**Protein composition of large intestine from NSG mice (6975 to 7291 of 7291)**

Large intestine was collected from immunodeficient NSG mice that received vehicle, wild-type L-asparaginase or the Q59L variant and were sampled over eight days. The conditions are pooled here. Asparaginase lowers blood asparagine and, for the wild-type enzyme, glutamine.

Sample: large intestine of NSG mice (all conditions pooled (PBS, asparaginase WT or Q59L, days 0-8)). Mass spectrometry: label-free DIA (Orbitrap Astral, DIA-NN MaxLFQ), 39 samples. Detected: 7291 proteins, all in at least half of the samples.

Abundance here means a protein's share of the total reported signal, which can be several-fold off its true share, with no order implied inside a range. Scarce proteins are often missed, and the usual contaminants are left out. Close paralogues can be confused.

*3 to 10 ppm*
Gene name	Protein
2310061I04Rik	RIKEN cDNA 2310061I04 gene
2700097O09Rik	RIKEN cDNA 2700097O09 gene
9930111J21Rik1	RIKEN cDNA 9930111J21 gene 1
Abhd2	Monoacylglycerol lipase ABHD2
Acvrl1	Activin receptor type-1-like
Adamtsl4	ADAMTS-like protein 4
Adgrg1	Adhesion G-protein coupled receptor G1
Adgrg2	Adhesion G-protein coupled receptor G2
Ahi1	Jouberin
Aif1l	Allograft inflammatory factor 1-like
Akap6	A-kinase anchor protein 6
Amotl2	Angiomotin-like protein 2
Amz2	Archaemetzincin-2
Anapc10	Anaphase-promoting complex subunit 10
Ankrd29	Ankyrin repeat domain 29
Ankrd52	Serine/threonine-protein phosphatase 6 regulatory ankyrin repeat subunit C
Apobec1	C->U-editing enzyme APOBEC-1
Atf2	Cyclic AMP-dependent transcription factor ATF-2
Atrnl1	Attractin-like protein 1
Aurkb	Aurora kinase B
Bach1	Transcription regulator protein BACH1
Bnip2	BCL2/adenovirus E1B 19 kDa protein-interacting protein 2
Brd1	Bromodomain-containing protein 1
Brd9	Bromodomain-containing protein 9
Btbd17	BTB/POZ domain-containing protein 17
Camlg	Guided entry of tail-anchored proteins factor CAMLG
Castor2	Cytosolic arginine sensor for mTORC1 subunit 2
Cbx6	Chromobox protein homolog 6
Cd93	Complement component C1q receptor
Cdh6	Cadherin-6
Clca3a1	Calcium-activated chloride channel regulator 3A-1
Clcn6	H(+)/Cl(-) exchange transporter 6
Cop1	E3 ubiquitin-protein ligase COP1
Crip2	Cysteine-rich protein 2
Crtc3	CREB-regulated transcription coactivator 3
Custos	Protein CUSTOS
Ddx54	ATP-dependent RNA helicase DDX54
Dffb	DNA fragmentation factor subunit beta
Dlg5	Disks large homolog 5
Dmac2	Distal membrane-arm assembly complex protein 2
Efhd1	EF-hand domain-containing protein D1
Egflam	Pikachurin
Elf2	ETS-related transcription factor Elf-2
Elp5	Elongator complex protein 5
Epx	Eosinophil peroxidase
Eya3	Protein phosphatase EYA3
Faim	Fas apoptotic inhibitory molecule 1
Fam83d	Protein FAM83D
Fam83f	Protein FAM83F
Fbxo10	F-box only protein 10
Fcgr3	Low affinity immunoglobulin gamma Fc region receptor III
Foxp4	Forkhead box protein P4
Gatc	Glutamyl-tRNA(Gln) amidotransferase subunit C, mitochondrial
Gdap1l1	Ganglioside-induced differentiation-associated protein 1-like 1
Gfpt2	Glutamine--fructose-6-phosphate aminotransferase [isomerizing] 2
Gmeb1	Glucocorticoid modulatory element-binding protein 1
Golph3	Golgi phosphoprotein 3
Gpr180	Integral membrane protein GPR180
Grb10	Growth factor receptor-bound protein 10
Gtf2h4	General transcription factor IIH subunit 4
Hdac7	Histone deacetylase 7
Hexd	Hexosaminidase D
Hmg20b	SWI/SNF-related matrix-associated actin-dependent regulator of chromatin subfamily E member 1-related
Hmmr	Hyaluronan mediated motility receptor
Hs6st1	Heparan-sulfate 6-O-sulfotransferase 1
Id1	DNA-binding protein inhibitor ID-1
Itfg2	KICSTOR complex protein ITFG2
Iyd	Iodotyrosine deiodinase 1
Kansl3	KAT8 regulatory NSL complex subunit 3
Kat8	Histone acetyltransferase KAT8
Kdm1b	Lysine-specific histone demethylase 1B
Kdm5c	Lysine-specific demethylase 5C
Kif23	Kinesin-like protein KIF23
Kmt2a	Histone-lysine N-methyltransferase 2A
Kmt2c	Histone-lysine N-methyltransferase 2C
Kptn	KICSTOR complex protein kaptin
Leng8	Leukocyte receptor cluster member 8 homolog
Lrrc41	Leucine-rich repeat-containing protein 41
Lrrc75a	Leucine-rich repeat-containing protein 75A
Mbd1	Methyl-CpG-binding domain protein 1
Mboat2	Membrane-bound glycerophospholipid O-acyltransferase 2
Med21	Mediator of RNA polymerase II transcription subunit 21
Mettl2	tRNA N(3)-cytidine methyltransferase METTL2
Mid2	Probable E3 ubiquitin-protein ligase MID2
Mlx	Max-like protein X
Morf4l1	Mortality factor 4-like protein 1
Msl2	E3 ubiquitin-protein ligase MSL2
Mxra7	Matrix-remodeling-associated protein 7
Myrip	Rab effector MyRIP
Nav2	
Ncaph2	Condensin-2 complex subunit H2
Necab2	N-terminal EF-hand calcium-binding protein 2
Nepro	Nucleolus and neural progenitor protein
Nlgn4l	Neuroligin 4-like
Nsd1	Histone-lysine N-methyltransferase, H3 lysine-36 specific
Nsmaf	Protein FAN
Nsmce1	Non-structural maintenance of chromosomes element 1 homolog
Orc5	Origin recognition complex subunit 5
Osbpl5	Oxysterol-binding protein-related protein 5
Pabir1	P2R1A-PPP2R2A-interacting phosphatase regulator 1
Pan3	PAN2-PAN3 deadenylation complex subunit Pan3
Phlpp2	PH domain leucine-rich repeat-containing protein phosphatase 2
Pmf1	Polyamine-modulated factor 1
Pomgnt1	Protein O-linked-mannose beta-1,2-N-acetylglucosaminyltransferase 1
Ppfia3	Liprin-alpha-3
Prdm10	PR domain zinc finger protein 10
Prkg2	cGMP-dependent protein kinase 2
Prmt7	Protein arginine N-methyltransferase 7
Prr12	Proline-rich protein 12
Prr14	Proline-rich protein 14
Ptpn21	Tyrosine-protein phosphatase non-receptor type 21
Pyroxd1	Pyridine nucleotide-disulfide oxidoreductase domain-containing protein 1
Rasal2	RAS protein activator like 2
Rb1cc1	RB1-inducible coiled-coil protein 1
Rbm43	RNA-binding protein 43
Rbm45	RNA-binding protein 45
Reep2	Receptor expression-enhancing protein 2
Retreg1	Reticulophagy regulator 1
Rgl3	Ral guanine nucleotide dissociation stimulator-like 3
Rnf187	E3 ubiquitin-protein ligase RNF187
Rpp38	Ribonuclease P protein subunit p38
Rpp40	Ribonuclease P protein subunit p40
Samd1	Sterile alpha motif domain-containing protein 1
Scaper	S phase cyclin A-associated protein in the ER
Setd1b	Histone-lysine N-methyltransferase SETD1B
Sf3b4	Splicing factor 3B subunit 4
Sh3bp2	SH3 domain-binding protein 2
Sh3yl1	SH3 domain-containing YSC84-like protein 1
Shkbp1	SH3KBP1-binding protein 1
Siae	Sialate O-acetylesterase
Sin3b	Paired amphipathic helix protein Sin3b
Sipa1l2	Signal-induced proliferation-associated 1-like protein 2
Slc34a2	Sodium-dependent phosphate transport protein 2B
Slc7a14	Solute carrier family 7 member 14
Slco2b1	Solute carrier organic anion transporter family member 2B1
Smg5	Nonsense-mediated mRNA decay factor SMG5
Smpdl3b	Acid sphingomyelinase-like phosphodiesterase 3b
Smurf2	E3 ubiquitin-protein ligase SMURF2
Snx33	Sorting nexin-33
Ssh1	Protein phosphatase Slingshot homolog 1
Sspn	Sarcospan
Stard3	StAR-related lipid transfer protein 3
Stk11ip	Serine/threonine-protein kinase 11-interacting protein
Syt6	Synaptotagmin-6
Syvn1	E3 ubiquitin-protein ligase synoviolin
Tada1	Transcriptional adapter 1
Tada2b	Transcriptional adaptor 2B
Tank	TRAF family member-associated NF-kappa-B activator
Tcf12	Transcription factor 12
Tcp11l2	T-complex protein 11-like protein 2
Tek	Angiopoietin-1 receptor
Telo2	Telomere length regulation protein TEL2 homolog
Tgtp2/Tgtp1	T-cell-specific guanine nucleotide triphosphate-binding protein 2
Them6	Protein THEM6
Timp3	Metalloproteinase inhibitor 3
Tlcd3a	TLC domain-containing protein 3A
Tmem129	E3 ubiquitin-protein ligase TM129
Tmigd1	Transmembrane and immunoglobulin domain-containing protein 1
Traf1	TNF receptor-associated factor 1
Traf3ip2	E3 ubiquitin ligase TRAF3IP2
Tspan2	Tetraspanin-2
Tspyl4	Testis-specific Y-encoded-like protein 4
Ttc22	Tetratricopeptide repeat protein 22
Ttc7b	Tetratricopeptide repeat protein 7B
Ttf1	Transcription termination factor 1
Ttyh3	Protein tweety homolog 3
Ube2j2	Ubiquitin-conjugating enzyme E2 J2
Uimc1	BRCA1-A complex subunit RAP80
Ulk3	Serine/threonine-protein kinase ULK3
Unc13d	Protein unc-13 homolog D
Urgcp	Up-regulator of cell proliferation
Usp34	Ubiquitin carboxyl-terminal hydrolase 34
Usp38	Ubiquitin carboxyl-terminal hydrolase 38
Usp40	Ubiquitin carboxyl-terminal hydrolase 40
Vps13b	Intermembrane lipid transfer protein VPS13B
Wasf3	Actin-binding protein WASF3
Wdr76	WD repeat-containing protein 76
Xpnpep2	Xaa-Pro aminopeptidase 2
Ydjc	Carbohydrate deacetylase
Zbtb33	Transcriptional regulator Kaiso
Zeb1	Zinc finger E-box-binding homeobox 1
Zfp36l2	mRNA decay activator protein ZFP36L2
Znf385a	Zinc finger protein 385A
Znf609	Zinc finger protein 609
Zwilch	Protein zwilch homolog

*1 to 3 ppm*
Gene	Description
Actr5	Actin-related protein 5
Adamtsl1	ADAMTS-like protein 1
Akap5	A-kinase anchor protein 5
Akr1b8	Aldose reductase-related protein 2
Ambra1	Activating molecule in BECN1-regulated autophagy protein 1
Apbb2	Amyloid beta precursor protein binding family B member 2
Arhgap45	Rho GTPase-activating protein 45
Arhgef9	Rho guanine nucleotide exchange factor 9
Arl14ep	ARL14 effector protein
Arl6ip6	ADP-ribosylation factor-like protein 6-interacting protein 6
Armcx2	Armadillo repeat-containing X-linked protein 2
Asxl2	Putative Polycomb group protein ASXL2
Atoh1	Transcription factor Atoh1
Bbs7	BBSome complex member BBS7
Bicra	BRD4-interacting chromatin-remodeling complex-associated protein
Bicral	BRD4-interacting chromatin-remodeling complex-associated protein-like
Brpf3	Bromodomain and PHD finger-containing protein 3
Cacna1b	Voltage-dependent N-type calcium channel subunit alpha-1B
Ccdc149	Coiled-coil domain containing 149
Cdh3	Cadherin-3
Celsr1	Cadherin EGF LAG seven-pass G-type receptor 1
Cep55	Centrosomal protein of 55 kDa
Chaf1a	Chromatin assembly factor 1 subunit A
Chn2	Beta-chimaerin
Cibar1	CBY1-interacting BAR domain-containing protein 1
Coil	Coilin
Col8a1	Collagen alpha-1(VIII) chain
Coq10b	Coenzyme Q-binding protein COQ10 homolog B, mitochondrial
Ctrb1	Chymotrypsinogen B
Cul7	Cullin-7
Dcp1b	mRNA-decapping enzyme 1B
Ddb2	DNA damage-binding protein 2
DSCC1	Sister chromatid cohesion protein DCC1
Eef2kmt	Protein-lysine N-methyltransferase EEF2KMT
Eeig1	Early estrogen-induced gene 1 protein
Elp6	Elongator complex protein 6
Enpp3	Ectonucleotide pyrophosphatase/phosphodiesterase family member 3
Erg	Transcriptional regulator ERG
F5	Coagulation factor V
Fam221a	Protein FAM221A
Fibin	Fin bud initiation factor homolog
Glt8d1	Glycosyltransferase 8 domain-containing protein 1
Gps2	G protein pathway suppressor 2
Gspt2	Eukaryotic peptide chain release factor GTP-binding subunit ERF3B
Gtf2h1	General transcription factor IIH subunit 1
Habp4	Intracellular hyaluronan-binding protein 4
Haus8	HAUS augmin-like complex subunit 8
Helz	Probable helicase with zinc finger domain
Hk3	Hexokinase-3
Hoxa5	Homeobox protein Hox-A5
Hpdl	4-hydroxyphenylpyruvate dioxygenase-like protein
Hps1	BLOC-3 complex member HPS1
Incenp	Inner centromere protein
Inip	SOSS complex subunit C
Ino80c	INO80 complex subunit C
Iqcb1	IQ calmodulin-binding motif-containing protein 1
Kat6a	Histone acetyltransferase KAT6A
Kctd21	BTB/POZ domain-containing protein KCTD21
Knstrn	Small kinetochore-associated protein
Lnx1	E3 ubiquitin-protein ligase LNX
Lrp10	Low-density lipoprotein receptor-related protein 10
Lrp6	Low-density lipoprotein receptor-related protein 6
Lyst	Lysosomal-trafficking regulator
Map2k5	Dual specificity mitogen-activated protein kinase kinase 5
Map3k1	Mitogen-activated protein kinase kinase kinase 1
Marf1	Meiosis regulator and mRNA stability factor 1
Mfge8	Lactadherin
Mphosph8	M-phase phosphoprotein 8
Mrgbp	MRG/MORF4L-binding protein
Myo9a	Unconventional myosin-IXa
Nab1	NGFI-A-binding protein 1
Neurl4	Neuralized-like protein 4
Nhej1	Non-homologous end-joining factor 1
Nlrc4	NLR family CARD domain-containing protein 4
Nphp1	Nephrocystin-1
Nrde2	Nuclear exosome regulator NRDE2
Nsrp1	Nuclear speckle splicing regulatory protein 1
Nucks1	Nuclear ubiquitous casein and cyclin-dependent kinase substrate 1
Nusap1	Nucleolar and spindle-associated protein 1
Orc2	Origin recognition complex subunit 2
P3h3	Prolyl 3-hydroxylase 3
Pacc1	Proton-activated chloride channel
Pclaf	PCNA-associated factor
Pdcd7	Programmed cell death protein 7
Phf23	PHD finger protein 23
Phka2	Phosphorylase b kinase regulatory subunit alpha, liver isoform
Plpp1	Phospholipid phosphatase 1
Prag1	Inactive tyrosine-protein kinase PRAG1
Ptpn18	Tyrosine-protein phosphatase non-receptor type 18
Pwwp3a	PWWP domain-containing DNA repair factor 3A
Rbmx2	RNA-binding motif protein, X-linked 2
Rcor3	REST corepressor 3
Reep5	Receptor expression-enhancing protein 5
Ric1	Guanine nucleotide exchange factor subunit RIC1
Rlim	E3 ubiquitin-protein ligase RLIM
Rnf6	E3 ubiquitin-protein ligase RNF6
Rpp25	Ribonuclease P protein subunit p25
Sdc3	Syndecan-3
Sdk1	Protein sidekick-1
Sema6a	Semaphorin-6A
Senp7	Sentrin-specific protease 7
Serpina7	Thyroxine-binding globulin
Sfr1	Swi5-dependent recombination DNA repair protein 1 homolog
Sgk2	Serine/threonine-protein kinase Sgk2
Shprh	E3 ubiquitin-protein ligase SHPRH
Shq1	Protein SHQ1 homolog
Slc25a28	Mitoferrin-2
Slc36a1	Proton-coupled amino acid transporter 1
Snx19	Sorting nexin-19
Sox9	Transcription factor SOX-9
Spire2	Protein spire homolog 2
Spty2d1	Protein SPT2 homolog
Stk32c	Serine/threonine-protein kinase 32C
Tarbp1	tRNA (guanosine(18)-2'-O)-methyltransferase TARBP1
Tmem176a	Transmembrane protein 176A
Tmem98	Transmembrane protein 98
Tomm20	Mitochondrial import receptor subunit TOM20 homolog
Tpx2	Targeting protein for Xklp2
Trdmt1	tRNA (cytosine(38)-C(5))-methyltransferase
Trmt13	tRNA:m(4)X modification enzyme TRM13 homolog
Tsc22d2	TSC22 domain family protein 2
Ttyh2	Protein tweety homolog 2
Ubxn2b	UBX domain-containing protein 2B
Utp11	Probable U3 small nucleolar RNA-associated protein 11
Wrap73	WD repeat-containing protein WRAP73
Wrn	Bifunctional 3'-5' exonuclease/ATP-dependent helicase WRN
Zbtb1	Zinc finger and BTB domain-containing protein 1
Zc3h7a	Zinc finger CCCH type containing 7 A
Zfc3h1	Zinc finger, C3H1-type containing
Zfp644	Zinc finger protein 644
Znf516	Zinc finger protein 516
Znf652	Zinc finger protein 652